Rattus norvegicus Gtf2b Transcription initiation factor IIB

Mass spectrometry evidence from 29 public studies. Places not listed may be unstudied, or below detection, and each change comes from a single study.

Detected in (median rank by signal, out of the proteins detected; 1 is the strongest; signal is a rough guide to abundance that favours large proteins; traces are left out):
heart primordium; #1700 of 7200 (1 study)
thymus; #1300 of 3800 (1 study)
INS-1 832/13 cells; #1200 of 3200 (1 study)
spleen; #1200 of 2600 (1 study)
primitive heart tube; #2100 of 7100 (1 study)
cultured neuronal cells; #2200 of 6300 (1 study)
PC12 cells; #1600 of 2900 (2 studies, 1000 to 2300)
lung; #2800 of 7600 (2 studies, 2500 to 3100)
R28 cells; #2100 of 4200 (1 study)
astrocytes; #2000 of 3700 (1 study)
testis; #2000 of 2900 (3 studies, 1900 to 2500)
INS-1E cells; #3800 of 10000 (1 study)
spermatocytes; #2700 of 4300 (1 study)
glomerulus; #3200 of 6200 (1 study)
kidney; #3500 of 7300 (3 studies, 3500 to 4200)
INS-1 cells; #2900 of 5000 (1 study)
Sertoli cells; #2800 of 4400 (1 study)
kidney tubules; #3300 of 5900 (1 study)
NR8383 cells; #3400 of 6000 (1 study)
spermatids; #2900 of 4200 (1 study)
cardiomyocytes; #3300 of 5500 (1 study)
hippocampus; #4400 of 8500 (2 studies, 3000 to 5800)
neurointermediate lobe of pituitary; #4300 of 7400 (2 studies, 4000 to 4600)
spinal cord; #4000 of 6200 (3 studies, 1100 to 4800)
bone marrow mesenchymal stromal cells; #4700 of 7300 (1 study)

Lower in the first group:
3 days of differentiation vs undifferentiated myoblasts, in membrane-enriched fraction of rat L6 myoblast cell line differentiated into myotubes: 1.4× (n=3)
7-day myotubes vs undifferentiated myoblasts, in membrane-enriched fraction of rat L6 myoblast cell line differentiated into myotubes: 1.7× (n=3)

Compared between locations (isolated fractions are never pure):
testis vs kidney, in Rattus norvegicus: 2× higher (n=4)